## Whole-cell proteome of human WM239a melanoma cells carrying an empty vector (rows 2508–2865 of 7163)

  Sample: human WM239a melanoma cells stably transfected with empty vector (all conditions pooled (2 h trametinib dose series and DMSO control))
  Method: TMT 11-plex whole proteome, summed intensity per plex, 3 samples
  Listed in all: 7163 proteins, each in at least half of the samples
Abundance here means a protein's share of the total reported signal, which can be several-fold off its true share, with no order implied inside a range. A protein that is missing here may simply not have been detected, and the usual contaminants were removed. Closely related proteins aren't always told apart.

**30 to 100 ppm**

| gene | protein |
| --- | --- |
| AARSD1 | Alanyl-tRNA editing protein Aarsd1 |
| ADGRG1 | Adhesion G-protein coupled receptor G1 |
| ADK | Adenosine kinase |
| ADNP | Activity-dependent neuroprotector homeobox protein |
| AGL | Glycogen debranching enzyme |
| AHCTF1 | Protein ELYS |
| AKAP8 | A-kinase anchor protein 8 |
| ANAPC7 | Anaphase-promoting complex subunit 7 |
| ANKHD1 | Ankyrin repeat and KH domain-containing protein 1 |
| ANKRD44 | Serine/threonine-protein phosphatase 6 regulatory ankyrin repeat subunit B |
| AP2S1 | AP-2 complex subunit sigma |
| APPL2 | DCC-interacting protein 13-beta |
| AQR | RNA helicase aquarius |
| ARFGAP3 | ADP-ribosylation factor GTPase-activating protein 3 |
| ARHGAP35 | Rho GTPase-activating protein 35 |
| ARIH1 | E3 ubiquitin-protein ligase ARIH1 |
| ARL3 | ADP-ribosylation factor-like protein 3 |
| ARL8A | ADP-ribosylation factor-like protein 8A |
| ASCC2 | Activating signal cointegrator 1 complex subunit 2 |
| ASF1A | Histone chaperone ASF1A |
| ATAD1 | Outer mitochondrial transmembrane helix translocase |
| ATP6AP1 | V-type proton ATPase subunit S1 |
| ATRX | Transcriptional regulator ATRX |
| BCS1L | Mitochondrial chaperone BCS1 |
| BLM | RecQ-like DNA helicase BLM |
| BYSL | Bystin |
| C19orf53 | Leydig cell tumor 10 kDa protein homolog |
| C7orf25 | UPF0415 protein C7orf25 |
| CADM1 | Cell adhesion molecule 1 |
| CCDC134 | Coiled-coil domain-containing protein 134 |
| CCDC6 | Coiled-coil domain-containing protein 6 |
| CDK4 | Cyclin-dependent kinase 4 |
| CENPF | Centromere protein F |
| CHD1 | Chromodomain-helicase-DNA-binding protein 1 |
| CHLSN | Protein cholesin |
| CHMP1A | Charged multivesicular body protein 1a |
| CHMP1B | Charged multivesicular body protein 1b |
| CHMP2B | Charged multivesicular body protein 2b |
| CHMP3 | Charged multivesicular body protein 3 |
| CHTOP | Chromatin target of PRMT1 protein |
| CIP2A | Protein CIP2A |
| CNOT3 | CCR4-NOT transcription complex subunit 3 |
| COA7 | Cytochrome c oxidase assembly factor 7 |
| COG1 | Conserved oligomeric Golgi complex subunit 1 |
| COG4 | Conserved oligomeric Golgi complex subunit 4 |
| COL19A1 | Collagen alpha-1(XIX) chain |
| CSTF1 | Cleavage stimulation factor subunit 1 |
| CTSL | Procathepsin L |
| DAAM2 | Disheveled-associated activator of morphogenesis 2 |
| DBR1 | Lariat debranching enzyme |
| DCTN4 | Dynactin subunit 4 |
| DDRGK1 | DDRGK domain-containing protein 1 |
| DDX52 | Probable ATP-dependent RNA helicase DDX52 |
| DICER1 | Endoribonuclease Dicer |
| DIS3L2 | DIS3-like exonuclease 2 |
| DMD | Dystrophin |
| DNAJC2 | DnaJ homolog subfamily C member 2 |
| DPM1 | Dolichol-phosphate mannosyltransferase subunit 1 |
| DPP9 | Dipeptidyl peptidase 9 |
| EDC3 | Enhancer of mRNA-decapping protein 3 |
| EIF2B5 | Translation initiation factor eIF2B subunit epsilon |
| ERLEC1 | Endoplasmic reticulum lectin 1 |
| EXOC2 | Exocyst complex component 2 |
| EXOC5 | Exocyst complex component 5 |
| EXOC7 | Exocyst complex component 7 |
| EXOSC6 | Exosome complex component MTR3 |
| FAHD1 | Oxaloacetate tautomerase FAHD1, mitochondrial |
| FGD4 | FYVE, RhoGEF and PH domain-containing protein 4 |
| FLRT3 | Leucine-rich repeat transmembrane protein FLRT3 |
| FMNL2 | Formin-like protein 2 |
| FNDC3B | Fibronectin type III domain-containing protein 3B |
| FTO | Alpha-ketoglutarate-dependent dioxygenase FTO |
| FUCA2 | Plasma alpha-L-fucosidase |
| GABARAP | Gamma-aminobutyric acid receptor-associated protein |
| GAK | Cyclin-G-associated kinase |
| GCDH | Glutaryl-CoA dehydrogenase, mitochondrial |
| GCLM | Glutamate--cysteine ligase regulatory subunit |
| GDAP1 | Ganglioside-induced differentiation-associated protein 1 |
| GPATCH4 | G patch domain-containing protein 4 |
| GPKOW | G-patch domain and KOW motifs-containing protein |
| GYG1 | Glycogenin-1 |
| HERC4 | Probable E3 ubiquitin-protein ligase HERC4 |
| HMCN1 | Hemicentin-1 |
| IDH3G | Isocitrate dehydrogenase [NAD] subunit gamma, mitochondrial |
| IGBP1 | Immunoglobulin-binding protein 1 |
| ITM2C | Integral membrane protein 2C |
| IWS1 | Protein IWS1 homolog |
| KIDINS220 | Kinase D-interacting substrate of 220 kDa |
| KIRREL1 | Kin of IRRE-like protein 1 |
| KLHL12 | Kelch-like protein 12 |
| LAMTOR3 | Ragulator complex protein LAMTOR3 |
| LAS1L | Ribosomal biogenesis protein LAS1L |
| LEMD2 | LEM domain-containing protein 2 |
| LEO1 | RNA polymerase-associated protein LEO1 |
| LGALS8 | Galectin-8 |
| LIPA | Lysosomal acid lipase/cholesteryl ester hydrolase |
| LSM14B | Protein LSM14 homolog B |
| LSS | Lanosterol synthase |
| LTN1 | E3 ubiquitin-protein ligase listerin |
| LZTS2 | Leucine zipper putative tumor suppressor 2 |
| MAPKAPK2 | MAP kinase-activated protein kinase 2 |
| MEPCE | 7SK snRNA methylphosphate capping enzyme |
| METTL13 | eEF1A lysine and N-terminal methyltransferase |
| MGME1 | Mitochondrial genome maintenance exonuclease 1 |
| MGST1 | Microsomal glutathione S-transferase 1 |
| MGST3 | Glutathione S-transferase 3, mitochondrial |
| MICAL1 | [F-actin]-monooxygenase MICAL1 |
| MITF | Microphthalmia-associated transcription factor |
| MON2 | Protein MON2 homolog |
| MRI1 | Methylthioribose-1-phosphate isomerase |
| MRPL2 | Large ribosomal subunit protein uL2m |
| MRPL40 | Large ribosomal subunit protein mL40 |
| MRPL45 | Large ribosomal subunit protein mL45 |
| MRPL49 | Large ribosomal subunit protein mL49 |
| MRPL54 | Large ribosomal subunit protein mL54 |
| MRPS16 | Small ribosomal subunit protein bS16m |
| MRPS25 | Small ribosomal subunit protein mS25 |
| MRPS28 | Small ribosomal subunit protein bS1m |
| MRPS30 | Large ribosomal subunit protein mL65 |
| MRPS31 | Small ribosomal subunit protein mS31 |
| MRPS35 | Small ribosomal subunit protein mS35 |
| MT-ATP6 | ATP synthase F(0) complex subunit a |
| MTMR6 | Phosphatidylinositol-3,5-bisphosphate 3-phosphatase MTMR6 |
| MTX1 | Metaxin-1 |
| MVK | Mevalonate kinase |
| MYO18A | Unconventional myosin-XVIIIa |
| NAPRT | Nicotinate phosphoribosyltransferase |
| NCDN | Neurochondrin |
| NCK2 | Cytoplasmic protein NCK2 |
| NCOA5 | Nuclear receptor coactivator 5 |
| NDUFB9 | NADH dehydrogenase [ubiquinone] 1 beta subcomplex subunit 9 |
| NEK9 | Serine/threonine-protein kinase Nek9 |
| NELFB | Negative elongation factor B |
| NFS1 | Cysteine desulfurase |
| NHP2 | H/ACA ribonucleoprotein complex subunit 2 |
| NIP7 | 60S ribosome subunit biogenesis protein NIP7 homolog |
| NNMT | Nicotinamide N-methyltransferase |
| NOA1 | Nitric oxide-associated protein 1 |
| NOL10 | Nucleolar protein 10 |
| NOP14 | Nucleolar protein 14 |
| NOP16 | Nucleolar protein 16 |
| NOSIP | Nitric oxide synthase-interacting protein |
| NSD1 | Histone-lysine N-methyltransferase, H3 lysine-36 specific |
| NUDCD2 | NudC domain-containing protein 2 |
| NUDT9 | ADP-ribose pyrophosphatase, mitochondrial |
| NUP58 | Nucleoporin p58/p45 |
| NUP88 | Nuclear pore complex protein Nup88 |
| OGA | Protein O-GlcNAcase |
| OSBPL1A | Oxysterol-binding protein-related protein 1 |
| OTUD6B | Deubiquitinase OTUD6B |
| PC | Pyruvate carboxylase, mitochondrial |
| PDXK | Pyridoxal kinase |
| PELO | Protein pelota homolog |
| PELP1 | Proline-, glutamic acid- and leucine-rich protein 1 |
| PHC2 | Polyhomeotic-like protein 2 |
| PHIP | PH-interacting protein |
| PIK3C2A | Phosphatidylinositol 4-phosphate 3-kinase C2 domain-containing subunit alpha |
| PKN1 | Serine/threonine-protein kinase N1 |
| PLPBP | Pyridoxal phosphate homeostasis protein |
| PNKP | Bifunctional polynucleotide phosphatase/kinase |
| POLA1 | DNA polymerase alpha catalytic subunit |
| POLD1 | DNA polymerase delta catalytic subunit |
| POLR2C | DNA-directed RNA polymerase II subunit RPB3 |
| POLR2L | DNA-directed RNA polymerases I, II, and III subunit RPABC5 |
| POP1 | Ribonucleases P/MRP protein subunit POP1 |
| PPAN | Suppressor of SWI4 1 homolog |
| PPID | Peptidyl-prolyl cis-trans isomerase D |
| PPIG | Peptidyl-prolyl cis-trans isomerase G |
| PPP1R8 | Nuclear inhibitor of protein phosphatase 1 |
| PPP1R9B | Neurabin-2 |
| PPP3R1 | Calcineurin subunit B type 1 |
| PPP4C | Serine/threonine-protein phosphatase 4 catalytic subunit |
| PRMT3 | Protein arginine N-methyltransferase 3 |
| PSMB8 | Proteasome subunit beta type-8 |
| PSMF1 | Proteasome inhibitor PI31 subunit |
| PTGR1 | Prostaglandin reductase 1 |
| PTTG1IP | Pituitary tumor-transforming gene 1 protein-interacting protein |
| PWP1 | Periodic tryptophan protein 1 homolog |
| QSOX2 | Sulfhydryl oxidase 2 |
| RAB5B | Ras-related protein Rab-5B |
| RAB9A | Ras-related protein Rab-9A |
| RABGAP1 | Rab GTPase-activating protein 1 |
| RAD21 | Double-strand-break repair protein rad21 homolog |
| RASA3 | Ras GTPase-activating protein 3 |
| RBM17 | Splicing factor 45 |
| RBX1 | E3 ubiquitin-protein ligase RBX1 |
| RMDN3 | Regulator of microtubule dynamics protein 3 |
| RNF114 | E3 ubiquitin-protein ligase RNF114 |
| RNF40 | E3 ubiquitin-protein ligase BRE1B |
| RPE | Ribulose-phosphate 3-epimerase |
| RPS6KA5 | Ribosomal protein S6 kinase alpha-5 |
| RRP9 | U3 small nucleolar RNA-interacting protein 2 |
| RUFY1 | RUN and FYVE domain-containing protein 1 |
| SCAF8 | SR-related and CTD-associated factor 8 |
| SCD | Stearoyl-CoA desaturase |
| SEPTIN10 | Septin-10 |
| SF3B5 | Splicing factor 3B subunit 5 |
| SH3BP1 | SH3 domain-binding protein 1 |
| SHC1 | SHC-transforming protein 1 |
| SIGMAR1 | Sigma non-opioid intracellular receptor 1 |
| SLC25A22 | Mitochondrial glutamate carrier 1 |
| SLC25A4 | ADP/ATP translocase 1 |
| SLC25A40 | Mitochondrial glutathione transporter SLC25A40 |
| SLFN11 | Schlafen family member 11 |
| SLK | STE20-like serine/threonine-protein kinase |
| SMARCD2 | SWI/SNF-related matrix-associated actin-dependent regulator of chromatin subfamily D member 2 |
| SMPD4 | Sphingomyelin phosphodiesterase 4 |
| SNX17 | Sorting nexin-17 |
| SQOR | Sulfide:quinone oxidoreductase, mitochondrial |
| ST3GAL4 | CMP-N-acetylneuraminate-beta-galactosamide-alpha-2,3-sialyltransferase 4 |
| STK39 | STE20/SPS1-related proline-alanine-rich protein kinase |
| STRN4 | Striatin-4 |
| STX17 | Syntaxin-17 |
| STXBP2 | Syntaxin-binding protein 2 |
| SURF6 | Surfeit locus protein 6 |
| SYNM | Synemin |
| TACC1 | Transforming acidic coiled-coil-containing protein 1 |
| TBCD | Tubulin-specific chaperone D |
| THOC1 | THO complex subunit 1 |
| TIMM21 | Mitochondrial import inner membrane translocase subunit Tim21 |
| TIMM8B | Mitochondrial import inner membrane translocase subunit Tim8 B |
| TKFC | Triokinase/FMN cyclase |
| TMEM106B | Transmembrane protein 106B |
| TMEM165 | Putative divalent cation/proton antiporter TMEM165 |
| TMEM87A | Transmembrane protein 87A |
| TMTC3 | Protein O-mannosyl-transferase TMTC3 |
| TMX2 | Thioredoxin-related transmembrane protein 2 |
| TOR1AIP2 | Torsin-1A-interacting protein 2 |
| TRIP4 | Activating signal cointegrator 1 |
| TRMT5 | tRNA (guanine(37)-N(1))-methyltransferase |
| UBL4A | Ubiquitin-like protein 4A |
| UBL5 | Ubiquitin-like protein 5 |
| USP8 | Ubiquitin carboxyl-terminal hydrolase 8 |
| UTP18 | U3 small nucleolar RNA-associated protein 18 homolog |
| UTP25 | U3 small nucleolar RNA-associated protein 25 homolog |
| VMA12 | Vacuolar ATPase assembly protein VMA12 |
| VPS18 | Vacuolar protein sorting-associated protein 18 homolog |
| VPS33A | Vacuolar protein sorting-associated protein 33A |
| VPS36 | Vacuolar protein-sorting-associated protein 36 |
| VPS50 | Syndetin |
| VPS53 | Vacuolar protein sorting-associated protein 53 homolog |
| WARS2 | Tryptophan--tRNA ligase, mitochondrial |
| WASHC2A | WASH complex subunit 2A |
| WASHC4 | WASH complex subunit 4 |
| WASL | Actin nucleation-promoting factor WASL |
| WDR18 | WD repeat-containing protein 18 |
| WDR5 | WD repeat-containing protein 5 |
| WTAP | Pre-mRNA-splicing regulator WTAP |
| XPO4 | Exportin-4 |
| YARS2 | Tyrosine--tRNA ligase, mitochondrial |
| YME1L1 | ATP-dependent zinc metalloprotease YME1L1 |
| ZC3H11A | Zinc finger CCCH domain-containing protein 11A |
| ZC3H14 | Zinc finger CCCH domain-containing protein 14 |

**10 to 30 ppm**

| gene name | name |
| --- | --- |
| ABCC5 | ATP-binding cassette sub-family C member 5 |
| AIDA | Axin interactor, dorsalization-associated protein |
| ALG5 | Dolichyl-phosphate beta-glucosyltransferase |
| APOBEC3B | DNA dC->dU-editing enzyme APOBEC-3B |
| ARHGAP17 | Rho GTPase-activating protein 17 |
| ARHGEF18 | Rho guanine nucleotide exchange factor 18 |
| ARHGEF7 | Rho guanine nucleotide exchange factor 7 |
| ASH2L | Set1/Ash2 histone methyltransferase complex subunit ASH2 |
| AVL9 | Late secretory pathway protein AVL9 homolog |
| BCCIP | BRCA2 and CDKN1A-interacting protein |
| CC2D1A | Coiled-coil and C2 domain-containing protein 1A |
| CCZ1/CCZ1B | Vacuolar fusion protein CCZ1 homolog |
| CD58 | Lymphocyte function-associated antigen 3 |
| CD74 | HLA class II histocompatibility antigen gamma chain |
| COG2 | Conserved oligomeric Golgi complex subunit 2 |
| COG3 | Conserved oligomeric Golgi complex subunit 3 |
| COX7A2L | Cytochrome c oxidase subunit 7A2-like, mitochondrial |
| CPD | Carboxypeptidase D |
| CRNKL1 | Crooked neck-like protein 1 |
| CT45A10/CT45A2/CT45A9/… | Cancer/testis antigen family 45 member A10 |
| DCXR | L-xylulose reductase |
| DFFA | DNA fragmentation factor subunit alpha |
| DHCR24 | Delta(24)-sterol reductase |
| DHFR | Dihydrofolate reductase |
| DHX38 | Pre-mRNA-splicing factor ATP-dependent RNA helicase PRP16 |
| DNASE2 | Deoxyribonuclease-2-alpha |
| DOHH | Deoxyhypusine hydroxylase |
| EIF4A2 | Eukaryotic initiation factor 4A-II |
| EMC3 | ER membrane protein complex subunit 3 |
| EMG1 | Ribosomal RNA small subunit methyltransferase NEP1 |
| EMSY | BRCA2-interacting transcriptional repressor EMSY |
| ETNK1 | Ethanolamine kinase 1 |
| FKBP14 | Peptidyl-prolyl cis-trans isomerase FKBP14 |
| FMR1 | Fragile X messenger ribonucleoprotein 1 |
| GABARAPL2 | Gamma-aminobutyric acid receptor-associated protein-like 2 |
| GALT | Galactose-1-phosphate uridylyltransferase |
| GOLGA1 | Golgin subfamily A member 1 |
| GOLM1 | Golgi membrane protein 1 |
| GPAA1 | GPI-anchor transamidase component GPAA1 |
| GSTZ1 | Maleylacetoacetate isomerase |
| GTF3C5 | General transcription factor 3C polypeptide 5 |
| GTPBP10 | GTP-binding protein 10 |
| GYS1 | Glycogen [starch] synthase, muscle |
| H1-10 | Histone H1.10 |
| HDHD2 | Haloacid dehalogenase-like hydrolase domain-containing protein 2 |
| HMGA2 | High mobility group protein HMGI-C |
| IFT27 | Intraflagellar transport protein 27 homolog |
| IMP4 | U3 small nucleolar ribonucleoprotein protein IMP4 |
| INTS3 | Integrator complex subunit 3 |
| IPO8 | Importin-8 |
| IQGAP3 | Ras GTPase-activating-like protein IQGAP3 |
| ITGA6 | Integrin alpha-6 |
| KANK2 | KN motif and ankyrin repeat domain-containing protein 2 |
| LEMD3 | Inner nuclear membrane protein Man1 |
| LIN7C | Protein lin-7 homolog C |
| MAFG | Transcription factor MafG |
| MDC1 | Mediator of DNA damage checkpoint protein 1 |
| MGAT1 | Alpha-1,3-mannosyl-glycoprotein 2-beta-N-acetylglucosaminyltransferase |
| MLPH | Melanophilin |
| MORF4L2 | Mortality factor 4-like protein 2 |
| MRPS6 | Small ribosomal subunit protein bS6m |
| MTA1 | Metastasis-associated protein MTA1 |
| MYCBP | c-Myc-binding protein |
| NAA10 | N-alpha-acetyltransferase 10 |
| NDUFA7 | NADH dehydrogenase [ubiquinone] 1 alpha subcomplex subunit 7 |
| NHERF1 | Na(+)/H(+) exchange regulatory cofactor NHE-RF1 |
| NLE1 | Notchless protein homolog 1 |
| NOP53 | Ribosome biogenesis protein NOP53 |
| NT5C | 5'(3')-deoxyribonucleotidase, cytosolic type |
| NUDCD3 | NudC domain-containing protein 3 |
| NUDT2 | Bis(5'-nucleosyl)-tetraphosphatase [asymmetrical] |
| PFKFB2 | 6-phosphofructo-2-kinase/fructose-2,6-bisphosphatase 2 |
| PHF10 | PHD finger protein 10 |
| PLEKHA5 | Pleckstrin homology domain-containing family A member 5 |
| PYM1 | Partner of Y14 and mago |
| RAB27A | Ras-related protein Rab-27A |
| RBBP6 | E3 ubiquitin-protein ligase RBBP6 |
| RRP1 | Ribosomal RNA processing protein 1 homolog A |
| SBNO1 | Protein strawberry notch homolog 1 |
| SCAMP1 | Secretory carrier-associated membrane protein 1 |
| SCYL2 | SCY1-like protein 2 |
| SDF2L1 | Stromal cell-derived factor 2-like protein 1 |
| SMARCD1 | SWI/SNF-related matrix-associated actin-dependent regulator of chromatin subfamily D member 1 |
| SPECC1L | Cytospin-A |
| SPR | Sepiapterin reductase |
| SRSF4 | Serine/arginine-rich splicing factor 4 |
| STARD13 | StAR-related lipid transfer protein 13 |
| STK4 | Serine/threonine-protein kinase 4 |
| TAF3 | Transcription initiation factor TFIID subunit 3 |
| TIAL1 | Nucleolysin TIAR |
| TMEM30A | Cell cycle control protein 50A |
| TRAM1 | Translocating chain-associated membrane protein 1 |
| TRIR | Telomerase RNA component interacting RNase |
| TRMT1L | tRNA (guanine(27)-N(2))-dimethyltransferase |
| TXNDC9 | Thioredoxin domain-containing protein 9 |
| UBE2O | (E3-independent) E2 ubiquitin-conjugating enzyme |
| UBE2S | Ubiquitin-conjugating enzyme E2 S |
| UHRF1 | E3 ubiquitin-protein ligase UHRF1 |
| UTP4 | U3 small nucleolar RNA-associated protein 4 homolog |
| WBP2 | WW domain-binding protein 2 |
| WDR91 | WD repeat-containing protein 91 |
| XAB2 | Pre-mRNA-splicing factor SYF1 |
| XRCC4 | DNA repair protein XRCC4 |
| XRN1 | 5'-3' exoribonuclease 1 |
| ZC3H4 | Zinc finger CCCH domain-containing protein 4 |